Homo sapiens HLA-C (HLA class I histocompatibility antigen, C alpha chain) (entries 1 to 258 of 1034)

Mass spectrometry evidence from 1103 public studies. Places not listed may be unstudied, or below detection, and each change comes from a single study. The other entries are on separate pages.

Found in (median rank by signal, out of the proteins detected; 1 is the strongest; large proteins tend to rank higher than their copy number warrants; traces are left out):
• CD4+ CAR-T cells | rank 30 of 5100 (1 study)
• CD8+ CAR-T cells | rank 61 of 6400 (1 study)
• SCC-25 cells | rank 95 of 3300 (1 study)
• head and neck squamous cell carcinoma tumor | rank 190 of 9200 (1 study)
• Ewing sarcoma cells | rank 190 of 7300 (1 study)
• HMy2.C1R cells | rank 200 of 7700 (1 study)
• macrophages | rank 140 of 3600 (2 studies, 110 to 160)
• T cells | rank 170 of 4200 (6 studies, 52 to 380)
• CD8+ T cell clones | rank 150 of 2800 (1 study)
• CD4+ T cells | rank 210 of 5200 (4 studies, 54 to 790)
• SNU-387 cells | rank 230 of 6300 (2 studies, 210 to 260)
• JHOC-5 cells | rank 340 of 6900 (2 studies, 200 to 480)
• RPMI-8226 cells | rank 290 of 4900 (3 studies, 280 to 1100)
• H226 cells | rank 230 of 3100 (1 study)
• SCaBER cells | rank 310 of 5400 (1 study)
• CaOV3 cells | rank 300 of 5000 (1 study)
• CD8+ T cells | rank 230 of 2400 (4 studies, 36 to 870)
• SD-1 cells | rank 360 of 5700 (1 study)
• AC16 cells | rank 440 of 6500 (2 studies, 380 to 500)
• monocyte-derived macrophages | rank 340 of 3900 (10 studies, middle half 120 to 550)
• LS1034 cells | rank 490 of 7900 (1 study)
• SET-2 cells | rank 430 of 5900 (1 study)
• jejunal enteroids | rank 460 of 6700 (1 study)
• EGI-1 cells | rank 430 of 5800 (1 study)
• SCC61 cells | rank 320 of 3300 (1 study)
• KGN cells | rank 370 of 4100 (3 studies, 260 to 420)
• valve interstitial cells | rank 510 of 7600 (1 study)
• colorectal adenoma | rank 430 of 5200 (2 studies, 270 to 590)
• SKM-1 cells | rank 470 of 6000 (1 study)
• induced regulatory T cells | rank 360 of 3500 (1 study)
• Burkitt lymphoma tumor | rank 440 of 4900 (1 study)
• Hs 766T cells | rank 340 of 2700 (1 study)
• BT40 cells | rank 450 of 4600 (1 study)
• U251 cells | rank 490 of 5400 (3 studies, 340 to 940)
• intermediate monocytes | rank 440 of 4100 (1 study)
• oral squamous cell carcinoma | rank 460 of 4600 (1 study)
• induced hepatocytes | rank 550 of 5900 (1 study)
• pancreatic cancer cell lines | rank 430 of 3500 (1 study)
• circulating osteoprogenitor cells | rank 400 of 2900 (1 study)
• endothelial colony forming cells | rank 680 of 8300 (1 study)
• activated CD4+ T cells | rank 450 of 3400 (1 study)
• jejunal mucosa | rank 620 of 6400 (1 study)
• platelets | rank 450 of 3300 (6 studies, 180 to 1600)
• low-density neutrophils | rank 460 of 3200 (1 study)
• bone marrow plasma cells | rank 570 of 4900 (2 studies, 480 to 660)
• DKFZ-BT66 cells | rank 620 of 5700 (1 study)
• Mono-Mac-6 cells | rank 640 of 6000 (1 study)
• colon | rank 560 of 4300 (7 studies, 85 to 1600)
• LP-1 cells | rank 770 of 8100 (1 study)
• breast tumor | rank 550 of 4100 (7 studies, 39 to 2700)
• glioma stem cells | rank 730 of 7000 (3 studies, 530 to 6800)
• LS174T cells | rank 680 of 6000 (1 study)
• SW1990 cells | rank 750 of 7000 (1 study)
• astrocytes | rank 570 of 4000 (3 studies, 380 to 1200)
• Panc-1 cells | rank 700 of 5900 (6 studies, 370 to 3700)
• naive B cells | rank 520 of 3300 (2 studies, 450 to 590)
• HFE145 cells | rank 450 of 2400 (1 study)
• RS4;11 cells | rank 700 of 5800 (1 study)
• SW1463 cells | rank 860 of 8600 (1 study)
• melanoma tumor | rank 480 of 2700 (1 study)
• NCI-H660 cells | rank 900 of 9500 (1 study)
• SIG-M5 cells | rank 720 of 5800 (1 study)
• HBLAK cells | rank 470 of 2400 (1 study)
• granulosa cells | rank 610 of 4000 (4 studies, 410 to 700)
• lung adenocarcinoma | rank 680 of 4800 (2 studies, 390 to 960)
• blood neutrophils | rank 570 of 3500 (10 studies, middle half 370 to 600)
• LM3 cells | rank 710 of 5300 (1 study)
• tumor pericytes | rank 730 of 5600 (1 study)
• aortic valve | rank 610 of 3800 (1 study)
• pericytes (Homo sapiens with Severe acute respiratory syndrome coronavirus 2) | rank 800 of 6500 (1 study)
• colon goblet cells | rank 820 of 6800 (1 study)
• B cells | rank 540 of 2900 (3 studies, 33 to 1500)
• HT-29 cells | rank 920 of 8300 (4 studies, 350 to 4700)
• PSN1 cells | rank 950 of 8900 (1 study)
• LX-2 cells | rank 870 of 7300 (2 studies, 590 to 1100)
• myotubes | rank 710 of 4800 (1 study)
• OECM-1 cells | rank 840 of 6700 (1 study)
• rectal cancer | rank 650 of 4000 (1 study)
• SGBS preadipocytes | rank 530 of 2600 (1 study)
• endometrium | rank 660 of 4000 (1 study)
• liver endothelial cells | rank 960 of 8400 (1 study)
• primary hepatocytes | rank 740 of 4900 (3 studies, 720 to 1000)
• gingiva | rank 400 of 1400 (1 study)
• jejunal enterocytes | rank 830 of 6200 (1 study)
• DU145 cells | rank 840 of 6200 (2 studies, 440 to 1200)
• gingival crevicular fluid (Homo sapiens with microbial community) | rank 530 of 2500 (1 study)
• PEO1 cells | rank 850 of 6300 (1 study)
• THP-1 cells | rank 720 of 4400 (16 studies, middle half 560 to 1000)
• intestinal organoid monolayers (Homo sapiens with microbial community) | rank 870 of 6300 (1 study)
• LPS141 cells | rank 890 of 6600 (1 study)
• HSMM-C3 cells | rank 710 of 4100 (1 study)
• THP-1 cells (Homo sapiens with Mycobacterium marinum) | rank 610 of 3100 (1 study)
• MM6 cells | rank 850 of 5900 (1 study)
• brain microvascular endothelial cells | rank 780 of 4900 (5 studies, 430 to 1200)
• CuFi-5 cells | rank 690 of 3700 (1 study)
• patient-derived tumoroids | rank 930 of 6600 (1 study)
• SK-HEP-1 cells | rank 690 of 3600 (1 study)
• pelvis bone marrow | rank 850 of 5500 (1 study)
• leukemic stem/progenitor cells | rank 1000 of 7800 (1 study)
• adrenal gland | rank 920 of 6300 (3 studies, 860 to 1700)
• HLE-B3 cells | rank 800 of 4600 (1 study)
• patient-derived glioblastoma cells | rank 750 of 4100 (1 study)
• appendix | rank 530 of 2000 (1 study)
• pericytes (Homo sapiens with Human immunodeficiency virus 1 with Severe acute respiratory syndrome coronavirus 2) | rank 950 of 6500 (1 study)
• AMO-1 cells | rank 740 of 3900 (2 studies, 450 to 1000)
• esophagus | rank 730 of 3800 (4 studies, 580 to 1900)
• OCI-AML2 cells | rank 920 of 6100 (1 study)
• PLB-985 cells | rank 910 of 5900 (1 study)
• metastatic pancreatic ductal adenocarcinoma tumor | rank 1000 of 7000 (1 study)
• olfactory mucosa | rank 700 of 3300 (1 study)
• intracellular in epithelial cells (Pseudomonas aeruginosa with Homo sapiens) | rank 790 of 4200 (1 study)
• femoral artery | rank 740 of 3600 (1 study)
• THP-1 macrophages | rank 850 of 4800 (6 studies, 740 to 1700)
• vertebra | rank 930 of 5700 (1 study)
• OCI-AML5 cells | rank 950 of 5900 (1 study)
• decidua | rank 540 of 1900 (1 study)
• blood | rank 730 of 3400 (1 study)
• A431/CCKBR cells | rank 740 of 3500 (1 study)
• KG-1a cells | rank 960 of 6000 (1 study)
• prostate | rank 860 of 4700 (2 studies, 680 to 1000)
• OE33 cells | rank 860 of 4600 (2 studies, 620 to 1100)
• regulatory T cells | rank 710 of 3100 (1 study)
• MM.1S cells | rank 940 of 5400 (7 studies, 280 to 3800)
• gingival epithelial cells | rank 430 of 1100 (1 study)
• MCF7-TR cells | rank 720 of 3100 (1 study)
• BeWo b30 cells | rank 820 of 4000 (1 study)
• H441 cells | rank 1100 of 7600 (3 studies, 970 to 1400)
• ovarian tumor | rank 1100 of 7300 (3 studies, 490 to 4100)
• pelvis | rank 970 of 5400 (1 study)
• PL-21 cells | rank 1000 of 5700 (1 study)
• duodenum | rank 480 of 1300 (2 studies, 420 to 540)
• thrombus | rank 560 of 1800 (2 studies, 440 to 670)
• SW620 cells | rank 1100 of 6800 (3 studies, 650 to 1900)
• lymphoblastoid cells | rank 800 of 3600 (2 studies, 500 to 1100)
• WI-38 cells | rank 670 of 2500 (1 study)
• hTERT RPE-1 cells | rank 1100 of 7100 (3 studies, 710 to 4000)
• HPNE cells | rank 950 of 4900 (1 study)
• HEL cells | rank 1000 of 5500 (1 study)
• Capan-2 cells | rank 950 of 4900 (1 study)
• H1944 cells | rank 700 of 2700 (1 study)
• MOLM-13 cells | rank 1000 of 5800 (3 studies, 790 to 1300)
• RCC4 cells | rank 1100 of 6300 (1 study)
• AGS cells | rank 990 of 5300 (3 studies, 850 to 1900)
• HSB-2 cells | rank 790 of 3300 (1 study)
• IMR-90 cells | rank 1200 of 7500 (1 study)
• germinal vesicle oocytes | rank 1100 of 6000 (1 study)
• blood plasma | rank 440 of 1000 (3 studies, 350 to 540)
• OVSAHO cells | rank 980 of 5000 (1 study)
• subcutaneous adipose tissue | rank 880 of 3900 (3 studies, 800 to 970)
• cardiac fibroblasts | rank 880 of 3900 (1 study)
• bronchoalveolar lavage fluid | rank 620 of 2000 (3 studies, 86 to 800)
• vertebral bone marrow | rank 390 of 760 (1 study)
• epidermal keratinocytes | rank 820 of 3400 (2 studies, 730 to 910)
• SeAx cells | rank 840 of 3500 (1 study)
• Flp-In T-REx 293 cells | rank 1300 of 8300 (1 study)
• iPSC-derived macrophages | rank 1000 of 5300 (3 studies, 460 to 2800)
• osteoblasts | rank 1200 of 7100 (1 study)
• dermal fibroblasts | rank 1100 of 5700 (9 studies, middle half 950 to 2100)
• OPM-2 cells | rank 1300 of 8100 (1 study)
• menstrual blood-derived mesenchymal stem cells | rank 520 of 1300 (1 study)
• tear fluid and conjunctival cells | rank 480 of 1100 (1 study)
• HL-60 cells | rank 790 of 2900 (4 studies, 460 to 1900)
• iPSC-derived astrocytes | rank 1200 of 6800 (4 studies, 660 to 1500)
• tumor-associated macrophages | rank 1000 of 4700 (2 studies, 650 to 1400)
• proximal tubular epithelial cells | rank 1200 of 6400 (1 study)
• tonsil | rank 890 of 3600 (2 studies, 490 to 1300)
• SW480 cells | rank 1300 of 6900 (7 studies, 400 to 2600)
• PNT1A cells | rank 1100 of 5300 (1 study)
• conventional CD4+ T cells | rank 830 of 3000 (1 study)
• neutrophils | rank 820 of 2900 (5 studies, 420 to 1700)
• gastric tumor tissue immune cells | rank 620 of 1600 (1 study)
• high-grade glioma | rank 1000 of 4600 (1 study)
• VL-17A cells | rank 1200 of 6100 (1 study)
• 1411H cells | rank 700 of 2100 (1 study)
• ME-1 cells | rank 1200 of 5800 (1 study)
• Huh7 cells | rank 1300 of 6700 (6 studies, 370 to 4500)
• dermal lymphatic endothelial cells | rank 1100 of 4600 (1 study)
• blood outgrowth endothelial cells | rank 1400 of 8300 (1 study)
• distal colon | rank 620 of 1600 (1 study)
• dermis | rank 790 of 2500 (2 studies, 390 to 1200)
• chronic lymphocytic leukemia cells | rank 950 of 3600 (2 studies, 150 to 1800)
• pericytes | rank 1300 of 6500 (1 study)
• HFF-1 cells (Homo sapiens with Monkeypox virus) | rank 870 of 3000 (1 study)
• hESC-derived organoids | rank 1300 of 7200 (1 study)
• Tig120 fibroblasts | rank 940 of 3500 (1 study)
• KG-1 cells | rank 1200 of 6000 (1 study)
• pancreatic stellate cells | rank 1000 of 4200 (1 study)
• cerebrospinal fluid | rank 550 of 1100 (6 studies, 280 to 930)
• RPTEC/TERT1 cells | rank 1000 of 4000 (1 study)
• urine | rank 780 of 2200 (3 studies, 130 to 1300)
• HK-2 cells | rank 1100 of 4600 (2 studies, 880 to 1400)
• EBC-1 cells | rank 1200 of 5000 (2 studies, 380 to 2000)
• colorectal tumor | rank 1200 of 5100 (4 studies, 710 to 1700)
• EOL-1 cells | rank 1300 of 5900 (1 study)
• HCT-15 cells | rank 1300 of 5900 (2 studies, 450 to 2100)
• bone marrow | rank 1100 of 3800 (2 studies, 270 to 1800)
• skin fibroblasts | rank 1100 of 4300 (6 studies, 280 to 2700)
• colon submucosa/wall | rank 950 of 3000 (1 study)
• Ishikawa cells | rank 1100 of 3900 (1 study)
• QH cells | rank 1000 of 3500 (1 study)
• skin tumor | rank 1400 of 6500 (1 study)
• CFPAC-1 cells | rank 810 of 2200 (2 studies, 590 to 1000)
• astrocytes (Homo sapiens with Severe acute respiratory syndrome coronavirus 2) | rank 1300 of 5600 (1 study)
• HepaRG cells | rank 820 of 2200 (2 studies, 770 to 870)
• A431 cells | rank 1600 of 7900 (3 studies, 1300 to 2300)
• pancreatic ductal adenocarcinoma xenograft (Homo sapiens with Mus musculus) | rank 920 of 2800 (1 study)
• proximal colon | rank 690 of 1600 (1 study)
• GAMG cells | rank 1500 of 7000 (2 studies, 1300 to 1600)
• A2780 cells | rank 1500 of 7300 (3 studies, 800 to 4400)
• U-87 MG cells | rank 1300 of 5200 (4 studies, 180 to 3100)
• HSC-6 cells | rank 1000 of 3200 (1 study)
• NCI-H292 cells | rank 1400 of 6000 (1 study)
• lung endothelial cells | rank 1600 of 8500 (1 study)
• 3D bone model | rank 1000 of 3300 (1 study)
• ovary | rank 1100 of 3600 (2 studies, 920 to 1200)
• N/TERT-1 keratinocytes | rank 1500 of 6900 (1 study)
• cultured cancer cells | rank 1700 of 8300 (1 study)
• C1R cells | rank 860 of 2200 (1 study)
• melanoma | rank 1600 of 7300 (3 studies, 440 to 1800)
• spleen | rank 1000 of 3200 (1 study)
• CD4+CCR6+ T cells | rank 1300 of 5000 (1 study)
• kidney endothelial cells | rank 1700 of 8500 (1 study)
• HCT116 cells | rank 1300 of 5400 (27 studies, middle half 880 to 1900)
• bone marrow mesenchymal stromal cells | rank 1300 of 4800 (2 studies, 420 to 2100)
• breast | rank 1400 of 5900 (3 studies, 1300 to 2000)
• A-498 cells | rank 1300 of 5300 (2 studies, 940 to 1800)
• umbilical vein endothelial cells | rank 1400 of 5600 (4 studies, 930 to 3600)
• MD55A3 cells | rank 1600 of 7700 (1 study)
• trigeminal ganglion | rank 890 of 2300 (1 study)
• paraganglioma | rank 1100 of 3500 (1 study)
• lymphoma cell lines | rank 1800 of 9100 (1 study)
• intestine | rank 910 of 2400 (2 studies, 360 to 1500)
• NCI-H1975 cells | rank 1400 of 5500 (2 studies, 1200 to 1600)
• prostate cancer cells | rank 1600 of 7100 (3 studies, 730 to 2700)
• HepG2 cells | rank 1500 of 6300 (18 studies, middle half 1100 to 2000)
• gingival fibroblasts (Homo sapiens with Human alphaherpesvirus 1) | rank 1400 of 5200 (1 study)
• hTERT-BJ-5ta fibroblasts | rank 910 of 2300 (1 study)
• foreskin fibroblasts | rank 1000 of 3000 (3 studies, 900 to 1700)
• skin | rank 1100 of 3600 (8 studies, middle half 760 to 1300)
• KMS-34 cells | rank 1300 of 4700 (1 study)
• articular chondrocytes | rank 1600 of 7200 (1 study)
• glomeruli | rank 770 of 1600 (3 studies, 150 to 970)
• cardiac endothelial cells | rank 1800 of 8400 (1 study)
• astrocytes (Homo sapiens with Human immunodeficiency virus 1 with Severe acute respiratory syndrome coronavirus 2) | rank 1400 of 5600 (1 study)
• endothelial cells | rank 1000 of 2700 (2 studies, 520 to 1500)
• liver sinusoidal endothelial cells | rank 1600 of 6800 (1 study)
• placenta barrier model | rank 1600 of 7000 (1 study)
• monocytes | rank 1000 of 2800 (3 studies, 440 to 1100)
• SW1710 cells | rank 990 of 2500 (1 study)
• placenta | rank 990 of 2500 (1 study)
• A549 cells (Homo sapiens with Influenza A virus) | rank 1700 of 7300 (2 studies, 1400 to 2000)
• HFF-1 cells (Homo sapiens with Human betaherpesvirus 5) | rank 1400 of 5100 (1 study)
• bone marrow mesenchymal progenitor cells | rank 1200 of 3500 (1 study)
• epidermis | rank 900 of 2100 (2 studies, 670 to 1100)
• 2-cell embryo | rank 1600 of 6100 (1 study)
• saliva (microbial community with Homo sapiens) | rank 670 of 1100 (1 study)
• MIA PaCa-2 cells | rank 1400 of 5000 (8 studies, middle half 1100 to 1800)
• T-47D cells | rank 1200 of 3600 (3 studies, 380 to 3500)